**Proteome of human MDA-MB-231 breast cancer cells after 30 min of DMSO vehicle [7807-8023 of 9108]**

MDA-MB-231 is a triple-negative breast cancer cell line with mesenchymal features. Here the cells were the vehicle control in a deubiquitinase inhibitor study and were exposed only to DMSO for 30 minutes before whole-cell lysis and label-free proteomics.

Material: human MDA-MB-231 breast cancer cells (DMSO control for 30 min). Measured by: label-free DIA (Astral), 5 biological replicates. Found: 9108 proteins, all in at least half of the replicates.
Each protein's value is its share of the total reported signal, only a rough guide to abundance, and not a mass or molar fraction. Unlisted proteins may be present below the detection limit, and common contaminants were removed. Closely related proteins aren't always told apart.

| Rank | Gene name | Protein | Abundance (ppm) | Detected in |
| --- | --- | --- | --- | --- |
| 7807 | ASXL1 | Polycomb group protein ASXL1 | 1.8 | 5/5 |
| 7808 | ZNF121 | Zinc finger protein 121 | 1.8 | 5/5 |
| 7809 | PSRC1 | Proline/serine-rich coiled-coil protein 1 | 1.8 | 5/5 |
| 7810 | POLR2F | DNA-directed RNA polymerases I, II, and III subunit RPABC2 | 1.8 | 3/5 |
| 7811 | RILP | Rab-interacting lysosomal protein | 1.8 | 5/5 |
| 7812 | TEN1 | CST complex subunit TEN1 | 1.8 | 4/5 |
| 7813 | ZNF691 | Zinc finger protein 691 | 1.8 | 5/5 |
| 7814 | GTF2H2C | General transcription factor IIH subunit 2-like protein | 1.8 | 5/5 |
| 7815 | MTARC1 | Mitochondrial amidoxime-reducing component 1 | 1.8 | 4/5 |
| 7816 | RNF146 | E3 ubiquitin-protein ligase RNF146 | 1.8 | 5/5 |
| 7817 | PRR14L | Protein PRR14L | 1.8 | 5/5 |
| 7818 | PLA2G4A | Cytosolic phospholipase A2 | 1.8 | 5/5 |
| 7819 | PIK3CD | Phosphatidylinositol 4,5-bisphosphate 3-kinase catalytic subunit delta isoform | 1.8 | 5/5 |
| 7820 | MRM2 | rRNA methyltransferase 2, mitochondrial | 1.8 | 5/5 |
| 7821 | ZNF777 | Zinc finger protein 777 | 1.8 | 5/5 |
| 7822 | PDE5A | cGMP-specific 3',5'-cyclic phosphodiesterase | 1.8 | 5/5 |
| 7823 | LNX2 | Ligand of Numb protein X 2 | 1.8 | 5/5 |
| 7824 | ETV3 | ETS translocation variant 3 | 1.8 | 5/5 |
| 7825 | MIER3 | Mesoderm induction early response protein 3 | 1.8 | 5/5 |
| 7826 | BRCA2 | Breast cancer type 2 susceptibility protein | 1.8 | 5/5 |
| 7827 | ZNF724 | Zinc finger protein 724 | 1.8 | 5/5 |
| 7828 | GPR39 | G-protein coupled receptor 39 | 1.8 | 5/5 |
| 7829 | FRAS1 | Extracellular matrix organizing protein FRAS1 | 1.8 | 5/5 |
| 7830 | CUEDC1 | CUE domain-containing protein 1 | 1.7 | 5/5 |
| 7831 | CHD9 | Chromodomain-helicase-DNA-binding protein 9 | 1.7 | 5/5 |
| 7832 | FASTKD1 | FAST kinase domain-containing protein 1, mitochondrial | 1.7 | 5/5 |
| 7833 | SIMC1 | SUMO-interacting motif-containing protein 1 | 1.7 | 5/5 |
| 7834 | UNC13B | Protein unc-13 homolog B | 1.7 | 5/5 |
| 7835 | IL13RA1 | Interleukin-13 receptor subunit alpha-1 | 1.7 | 5/5 |
| 7836 | REEP2 | Receptor expression-enhancing protein 2 | 1.7 | 4/5 |
| 7837 | ABCA3 | Phospholipid-transporting ATPase ABCA3 | 1.7 | 5/5 |
| 7838 | IFNAR1 | Interferon alpha/beta receptor 1 | 1.7 | 5/5 |
| 7839 | MAPK12 | Mitogen-activated protein kinase 12 | 1.7 | 5/5 |
| 7840 | PWWP2A | PWWP domain-containing protein 2A | 1.7 | 5/5 |
| 7841 | RNF135 | E3 ubiquitin-protein ligase RNF135 | 1.7 | 5/5 |
| 7842 | TRIM13 | E3 ubiquitin-protein ligase TRIM13 | 1.7 | 5/5 |
| 7843 | CBX6 | Chromobox protein homolog 6 | 1.7 | 5/5 |
| 7844 | IRAK2 | Interleukin-1 receptor-associated kinase-like 2 | 1.7 | 5/5 |
| 7845 | ZNF282 | Zinc finger protein 282 | 1.7 | 5/5 |
| 7846 | POMT2 | Protein O-mannosyl-transferase 2 | 1.7 | 5/5 |
| 7847 | TNFAIP1 | BTB/POZ domain-containing adapter for CUL3-mediated RhoA degradation protein 2 | 1.7 | 5/5 |
| 7848 | CFAP410 | Cilia- and flagella-associated protein 410 | 1.7 | 5/5 |
| 7849 | CDCA4 | Cell division cycle-associated protein 4 | 1.7 | 5/5 |
| 7850 | RLIM | E3 ubiquitin-protein ligase RLIM | 1.7 | 5/5 |
| 7851 | CDC25B | M-phase inducer phosphatase 2 | 1.7 | 5/5 |
| 7852 | BTN3A2 | Butyrophilin subfamily 3 member A2 | 1.7 | 5/5 |
| 7853 | SPHK2 | Sphingosine kinase 2 | 1.7 | 5/5 |
| 7854 | MLLT6 | Protein AF-17 | 1.7 | 5/5 |
| 7855 | REX1BD | Required for excision 1-B domain-containing protein | 1.7 | 5/5 |
| 7856 | AP4S1 | AP-4 complex subunit sigma-1 | 1.7 | 5/5 |
| 7857 | RNF141 | RING finger protein 141 | 1.7 | 5/5 |
| 7858 | DTWD1 | tRNA-uridine aminocarboxypropyltransferase 1 | 1.7 | 5/5 |
| 7859 | SERPINA10 | Protein Z-dependent protease inhibitor | 1.7 | 5/5 |
| 7860 | ATP13A2 | Polyamine-transporting ATPase 13A2 | 1.7 | 5/5 |
| 7861 | SLC25A51 | Mitochondrial nicotinamide adenine dinucleotide transporter SLC25A51 | 1.7 | 5/5 |
| 7862 | ZDHHC9 | Palmitoyltransferase ZDHHC9 | 1.7 | 5/5 |
| 7863 | BTBD2 | BTB/POZ domain-containing protein 2 | 1.7 | 5/5 |
| 7864 | PARP3 | Protein mono-ADP-ribosyltransferase PARP3 | 1.7 | 5/5 |
| 7865 | TPRA1 | Transmembrane protein adipocyte-associated 1 | 1.7 | 5/5 |
| 7866 | TBC1D31 | TBC1 domain family member 31 | 1.7 | 5/5 |
| 7867 | NAPB | Beta-soluble NSF attachment protein | 1.7 | 5/5 |
| 7868 | SLC41A1 | Solute carrier family 41 member 1 | 1.7 | 5/5 |
| 7869 | TNFRSF1A | Tumor necrosis factor receptor superfamily member 1A | 1.7 | 5/5 |
| 7870 | RGN | Regucalcin | 1.7 | 5/5 |
| 7871 | ZBTB33 | Transcriptional regulator Kaiso | 1.7 | 5/5 |
| 7872 | COQ4 | Ubiquinone biosynthesis protein COQ4 homolog, mitochondrial | 1.7 | 5/5 |
| 7873 | MUS81 | Structure-specific endonuclease subunit MUS81 | 1.7 | 5/5 |
| 7874 | ASNSD1 | Asparagine synthetase domain-containing protein 1 | 1.7 | 5/5 |
| 7875 | INO80B | INO80 complex subunit B | 1.7 | 5/5 |
| 7876 | PUSL1 | tRNA pseudouridine synthase-like 1 | 1.7 | 5/5 |
| 7877 | DPCD | Protein DPCD | 1.7 | 5/5 |
| 7878 | ZBTB20 | Zinc finger and BTB domain-containing protein 20 | 1.7 | 5/5 |
| 7879 | EXPH5 | Exophilin-5 | 1.7 | 4/5 |
| 7880 | NRG1 | Pro-neuregulin-1, membrane-bound isoform | 1.7 | 5/5 |
| 7881 | PLXNB3 | Plexin-B3 | 1.7 | 5/5 |
| 7882 | AIG1 | Androgen-induced gene 1 protein | 1.7 | 5/5 |
| 7883 | GPATCH2 | G patch domain-containing protein 2 | 1.6 | 5/5 |
| 7884 | SLC35F5 | Solute carrier family 35 member F5 | 1.6 | 5/5 |
| 7885 | FIZ1 | Flt3-interacting zinc finger protein 1 | 1.6 | 5/5 |
| 7886 | USP38 | Ubiquitin carboxyl-terminal hydrolase 38 | 1.6 | 5/5 |
| 7887 | TINF2 | TERF1-interacting nuclear factor 2 | 1.6 | 5/5 |
| 7888 | PIGB | GPI alpha-1,2-mannosyltransferase 3 | 1.6 | 5/5 |
| 7889 | CEP290 | Centrosomal protein of 290 kDa | 1.6 | 5/5 |
| 7890 | C19orf47 | Uncharacterized protein C19orf47 | 1.6 | 5/5 |
| 7891 | OLFML2A | Olfactomedin-like protein 2A | 1.6 | 5/5 |
| 7892 | PTPN4 | Tyrosine-protein phosphatase non-receptor type 4 | 1.6 | 4/5 |
| 7893 | FAM221A | Protein FAM221A | 1.6 | 5/5 |
| 7894 | SINHCAF | SIN3-HDAC complex-associated factor | 1.6 | 5/5 |
| 7895 | DNAJC30 | DnaJ homolog subfamily C member 30, mitochondrial | 1.6 | 5/5 |
| 7896 | CCHCR1 | Coiled-coil alpha-helical rod protein 1 | 1.6 | 5/5 |
| 7897 | PGGHG | Protein-glucosylgalactosylhydroxylysine glucosidase | 1.6 | 5/5 |
| 7898 | GPCPD1 | Glycerophosphocholine phosphodiesterase GPCPD1 | 1.6 | 5/5 |
| 7899 | SUPT20H | Transcription factor SPT20 homolog | 1.6 | 5/5 |
| 7900 | ALKBH2 | DNA oxidative demethylase ALKBH2 | 1.6 | 5/5 |
| 7901 | ZNF668 | Zinc finger protein 668 | 1.6 | 5/5 |
| 7902 | ARSD | Arylsulfatase D | 1.6 | 4/5 |
| 7903 | SLC9A8 | Sodium/hydrogen exchanger 8 | 1.6 | 5/5 |
| 7904 | ZBTB40 | Zinc finger and BTB domain-containing protein 40 | 1.6 | 5/5 |
| 7905 | L3MBTL3 | Lethal(3)malignant brain tumor-like protein 3 | 1.6 | 5/5 |
| 7906 | KMT2D | Histone-lysine N-methyltransferase 2D | 1.6 | 5/5 |
| 7907 | RAC3 | Ras-related C3 botulinum toxin substrate 3 | 1.6 | 5/5 |
| 7908 | MAST3 | Microtubule-associated serine/threonine-protein kinase 3 | 1.6 | 5/5 |
| 7909 | DPF3 | Zinc finger protein DPF3 | 1.6 | 5/5 |
| 7910 | POLK | DNA polymerase kappa | 1.6 | 5/5 |
| 7911 | SLC38A7 | Sodium-coupled neutral amino acid transporter 7 | 1.6 | 5/5 |
| 7912 | PRKAA2 | 5'-AMP-activated protein kinase catalytic subunit alpha-2 | 1.6 | 5/5 |
| 7913 | MRTFA | Myocardin-related transcription factor A | 1.6 | 5/5 |
| 7914 | TEX261 | Protein TEX261 | 1.6 | 5/5 |
| 7915 | DEPDC5 | GATOR1 complex protein DEPDC5 | 1.6 | 5/5 |
| 7916 | CYREN | Cell cycle regulator of non-homologous end joining | 1.6 | 5/5 |
| 7917 | ITPR1 | Inositol 1,4,5-trisphosphate-gated calcium channel ITPR1 | 1.6 | 5/5 |
| 7918 | CHMP4C | Charged multivesicular body protein 4c | 1.6 | 5/5 |
| 7919 | MERTK | Tyrosine-protein kinase Mer | 1.6 | 5/5 |
| 7920 | SENP2 | Sentrin-specific protease 2 | 1.6 | 5/5 |
| 7921 | ERICH1 | Glutamate-rich protein 1 | 1.6 | 5/5 |
| 7922 | DXO | Decapping and exoribonuclease protein | 1.6 | 5/5 |
| 7923 | CA9 | Carbonic anhydrase 9 | 1.6 | 5/5 |
| 7924 | SLC2A13 | Proton myo-inositol cotransporter | 1.6 | 4/5 |
| 7925 | PEX2 | Peroxisome biogenesis factor 2 | 1.6 | 5/5 |
| 7926 | ZBED1 | E3 SUMO-protein ligase ZBED1 | 1.6 | 5/5 |
| 7927 | METTL8 | tRNA N(3)-cytidine methyltransferase METTL8, mitochondrial | 1.6 | 5/5 |
| 7928 | MTFR2 | Mitochondrial fission regulator 2 | 1.6 | 5/5 |
| 7929 | TRPM4 | Transient receptor potential cation channel subfamily M member 4 | 1.6 | 5/5 |
| 7930 | SCN5A | Sodium channel protein type 5 subunit alpha | 1.6 | 5/5 |
| 7931 | CAMKMT | Calmodulin-lysine N-methyltransferase | 1.6 | 5/5 |
| 7932 | GTF2IRD1 | General transcription factor II-I repeat domain-containing protein 1 | 1.6 | 5/5 |
| 7933 | PASK | PAS domain-containing serine/threonine-protein kinase | 1.6 | 5/5 |
| 7934 | PRELID3B | PRELI domain containing protein 3B | 1.6 | 5/5 |
| 7935 | LRRK1 | Leucine-rich repeat serine/threonine-protein kinase 1 | 1.6 | 5/5 |
| 7936 | FZR1 | Fizzy-related protein homolog | 1.6 | 5/5 |
| 7937 | KAT2B | Histone acetyltransferase KAT2B | 1.6 | 4/5 |
| 7938 | KMT2E | Inactive histone-lysine N-methyltransferase 2E | 1.6 | 5/5 |
| 7939 | SMIM8 | Small integral membrane protein 8 | 1.6 | 5/5 |
| 7940 | B4GALT4 | Beta-1,4-galactosyltransferase 4 | 1.6 | 4/5 |
| 7941 | DMTF1 | Cyclin-D-binding Myb-like transcription factor 1 | 1.6 | 4/5 |
| 7942 | KMT5A | N-lysine methyltransferase KMT5A | 1.6 | 5/5 |
| 7943 | FMN1 | Formin-1 | 1.6 | 5/5 |
| 7944 | DENND2D | DENN domain-containing protein 2D | 1.6 | 5/5 |
| 7945 | FBXL8 | F-box/LRR-repeat protein 8 | 1.6 | 5/5 |
| 7946 | TATDN3 | Deoxyribonuclease TATDN3 | 1.5 | 5/5 |
| 7947 | PIK3C2B | Phosphatidylinositol 4-phosphate 3-kinase C2 domain-containing subunit beta | 1.5 | 5/5 |
| 7948 | MAF1 | Repressor of RNA polymerase III transcription MAF1 homolog | 1.5 | 5/5 |
| 7949 | SNX29 | Sorting nexin-29 | 1.5 | 5/5 |
| 7950 | ETV1 | ETS translocation variant 1 | 1.5 | 5/5 |
| 7951 | FAM200C | Protein FAM200C | 1.5 | 5/5 |
| 7952 | JMJD8 | JmjC domain-containing protein 8 | 1.5 | 5/5 |
| 7953 | PAN2 | PAN2-PAN3 deadenylation complex catalytic subunit PAN2 | 1.5 | 5/5 |
| 7954 | SKIC3 | Superkiller complex protein 3 | 1.5 | 5/5 |
| 7955 | RFNG | Beta-1,3-N-acetylglucosaminyltransferase radical fringe | 1.5 | 5/5 |
| 7956 | RFX7 | DNA-binding protein RFX7 | 1.5 | 5/5 |
| 7957 | CD83 | CD83 antigen | 1.5 | 4/5 |
| 7958 | MAP3K1 | Mitogen-activated protein kinase kinase kinase 1 | 1.5 | 5/5 |
| 7959 | HGSNAT | Heparan-alpha-glucosaminide N-acetyltransferase | 1.5 | 5/5 |
| 7960 | GAREM1 | GRB2-associated and regulator of MAPK protein 1 | 1.5 | 5/5 |
| 7961 | CLDN4 | Claudin-4 | 1.5 | 5/5 |
| 7962 | RGPD5 | RANBP2-like and GRIP domain-containing protein 5/6 | 1.5 | 5/5 |
| 7963 | C9orf72 | Guanine nucleotide exchange factor C9orf72 | 1.5 | 5/5 |
| 7964 | CEP57 | Centrosomal protein of 57 kDa | 1.5 | 5/5 |
| 7965 | TRIM65 | E3 ubiquitin-protein ligase TRIM65 | 1.5 | 5/5 |
| 7966 | ICA1 | Islet cell autoantigen 1 | 1.5 | 5/5 |
| 7967 | SYTL2 | Synaptotagmin-like protein 2 | 1.5 | 5/5 |
| 7968 | UBE2Q2 | Ubiquitin-conjugating enzyme E2 Q2 | 1.5 | 5/5 |
| 7969 | AGAP1 | Arf-GAP with GTPase, ANK repeat and PH domain-containing protein 1 | 1.5 | 5/5 |
| 7970 | INO80E | INO80 complex subunit E | 1.5 | 5/5 |
| 7971 | SNRK | SNF-related serine/threonine-protein kinase | 1.5 | 5/5 |
| 7972 | OSBP2 | Oxysterol-binding protein 2 | 1.5 | 4/5 |
| 7973 | FBXO42 | F-box only protein 42 | 1.5 | 5/5 |
| 7974 | TRAPPC14 | Trafficking protein particle complex subunit 14 | 1.5 | 5/5 |
| 7975 | ENOX2 | Ecto-NOX disulfide-thiol exchanger 2 | 1.5 | 5/5 |
| 7976 | MCRIP2 | MAPK regulated corepressor interacting protein 2 | 1.5 | 5/5 |
| 7977 | SRPX | Sushi repeat-containing protein SRPX | 1.5 | 5/5 |
| 7978 | ESRP2 | Epithelial splicing regulatory protein 2 | 1.5 | 5/5 |
| 7979 | UBN2 | Ubinuclein-2 | 1.5 | 5/5 |
| 7980 | RAD54L | DNA repair and recombination protein RAD54-like | 1.5 | 5/5 |
| 7981 | AIF1L | Allograft inflammatory factor 1-like | 1.5 | 5/5 |
| 7982 | TARS3 | Threonine--tRNA ligase 2, cytoplasmic | 1.5 | 3/5 |
| 7983 | BRMS1 | Breast cancer metastasis-suppressor 1 | 1.5 | 5/5 |
| 7984 | CEP128 | Centrosomal protein of 128 kDa | 1.5 | 5/5 |
| 7985 | HERC3 | Probable E3 ubiquitin-protein ligase HERC3 | 1.5 | 5/5 |
| 7986 | SKI | Ski oncogene | 1.5 | 5/5 |
| 7987 | PPP2R3C | Serine/threonine-protein phosphatase 2A regulatory subunit B'' subunit gamma | 1.5 | 5/5 |
| 7988 | CRY1 | Cryptochrome-1 | 1.5 | 5/5 |
| 7989 | SH3BP5 | SH3 domain-binding protein 5 | 1.5 | 5/5 |
| 7990 | E2F5 | Transcription factor E2F5 | 1.5 | 5/5 |
| 7991 | FRRS1 | Ferric-chelate reductase 1 | 1.5 | 5/5 |
| 7992 | PRDM15 | PR domain zinc finger protein 15 | 1.5 | 5/5 |
| 7993 | KCTD7 | BTB/POZ domain-containing protein KCTD7 | 1.5 | 5/5 |
| 7994 | RNF185 | E3 ubiquitin-protein ligase RNF185 | 1.5 | 3/5 |
| 7995 | ULK1 | Serine/threonine-protein kinase ULK1 | 1.5 | 5/5 |
| 7996 | TNFAIP3 | Tumor necrosis factor alpha-induced protein 3 | 1.5 | 5/5 |
| 7997 | DPH7 | Diphthine methyltransferase | 1.5 | 5/5 |
| 7998 | ZBTB7B | Zinc finger and BTB domain-containing protein 7B | 1.5 | 5/5 |
| 7999 | CPS1 | Carbamoyl-phosphate synthase [ammonia], mitochondrial | 1.5 | 5/5 |
| 8000 | PUS10 | tRNA pseudouridine synthase Pus10 | 1.5 | 5/5 |
| 8001 | TAPBPL | Tapasin-related protein | 1.5 | 5/5 |
| 8002 | CCNE1 | G1/S-specific cyclin-E1 | 1.4 | 5/5 |
| 8003 | ZNF507 | Zinc finger protein 507 | 1.4 | 5/5 |
| 8004 | GPRASP2 | G-protein coupled receptor-associated sorting protein 2 | 1.4 | 5/5 |
| 8005 | LMF1 | Lipase maturation factor 1 | 1.4 | 5/5 |
| 8006 | PDP2 | [Pyruvate dehydrogenase [acetyl-transferring]]-phosphatase 2, mitochondrial | 1.4 | 5/5 |
| 8007 | USP43 | Ubiquitin carboxyl-terminal hydrolase 43 | 1.4 | 5/5 |
| 8008 | ID1 | DNA-binding protein inhibitor ID-1 | 1.4 | 5/5 |
| 8009 | MARCHF7 | E3 ubiquitin-protein ligase MARCHF7 | 1.4 | 5/5 |
| 8010 | SCAND1 | SCAN domain-containing protein 1 | 1.4 | 5/5 |
| 8011 | INPP5A | Inositol polyphosphate-5-phosphatase A | 1.4 | 5/5 |
| 8012 | MAOB | Amine oxidase [flavin-containing] B | 1.4 | 5/5 |
| 8013 | BCORL1 | BCL-6 corepressor-like protein 1 | 1.4 | 5/5 |
| 8014 | SLC29A2 | Equilibrative nucleoside transporter 2 | 1.4 | 4/5 |
| 8015 | ARHGEF35 | Rho guanine nucleotide exchange factor 35 | 1.4 | 5/5 |
| 8016 | HSF2 | Heat shock factor protein 2 | 1.4 | 4/5 |
| 8017 | ZFAND2B | AN1-type zinc finger protein 2B | 1.4 | 5/5 |
| 8018 | BCOR | BCL-6 corepressor | 1.4 | 5/5 |
| 8019 | PDE8A | High affinity cAMP-specific and IBMX-insensitive 3',5'-cyclic phosphodiesterase 8A | 1.4 | 5/5 |
| 8020 | NAB1 | NGFI-A-binding protein 1 | 1.4 | 5/5 |
| 8021 | ZNF768 | Zinc finger protein 768 | 1.4 | 5/5 |
| 8022 | EPC1 | Enhancer of polycomb homolog 1 | 1.4 | 5/5 |
| 8023 | TATDN2 | 3'-5' RNA nuclease TATDN2 | 1.4 | 5/5 |